**HNRNPA3 – Heterogeneous nuclear ribonucleoprotein A3, Bos taurus**

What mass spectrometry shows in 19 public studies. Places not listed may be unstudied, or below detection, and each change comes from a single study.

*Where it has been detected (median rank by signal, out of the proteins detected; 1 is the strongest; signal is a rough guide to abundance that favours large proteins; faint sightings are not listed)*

anterior pituitary; rank 60 of 3800 (1 study)
corpus luteum; rank 110 of 1700 (1 study)
endometrial epithelial cells; rank 110 of 1700 (1 study)
cumulus cells; rank 160 of 2100 (1 study)
granulosa cells; rank 230 of 4100 (1 study)
testis; rank 240 of 4400 (1 study)
arcuate nucleus; rank 280 of 4300 (1 study)
myoblasts; rank 350 of 4800 (1 study)
oocytes; rank 130 of 560 (1 study)
MDBK cells; rank 400 of 3100 (1 study)
MDBK cells (Bos taurus with Caprine alphaherpesvirus 1); rank 480 of 3100 (1 study)
blastocyst; rank 430 of 2200 (2 studies, 190 to 670)
rumen epithelium; rank 510 of 3000 (1 study)
submandibular gland; rank 560 of 3100 (1 study)
milk somatic cells; rank 390 of 1500 (1 study)
kidney; rank 760 of 5200 (1 study)
cerebral cortex; rank 390 of 1200 (1 study)

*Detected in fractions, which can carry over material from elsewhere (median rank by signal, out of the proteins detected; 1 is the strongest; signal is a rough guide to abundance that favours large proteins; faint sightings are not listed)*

endometrium, decellularized extracellular matrix; rank 250 of 1900 (1 study)
ovarian medulla, decellularized extracellular matrix; rank 340 of 2200 (1 study)
oviduct, decellularized extracellular matrix; rank 380 of 2500 (1 study)
ovarian cortex, decellularized extracellular matrix; rank 360 of 1900 (1 study)

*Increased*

TNFα/IL-6/sIL-6R cytokines vs untreated — culture medium of knee articular cartilage explants from 1-2-week-old calves — 2.9-fold (n=3)
mechanical injury vs uninjured — culture medium of knee articular cartilage explants from 1-2-week-old calves — 3-fold (n=3)
injury plus cytokines vs untreated — culture medium of knee articular cartilage explants from 1-2-week-old calves — 2.5-fold (n=3)
dexamethasone vs untreated — culture medium of knee articular cartilage explants from 1-2-week-old calves — 2.6-fold (n=3)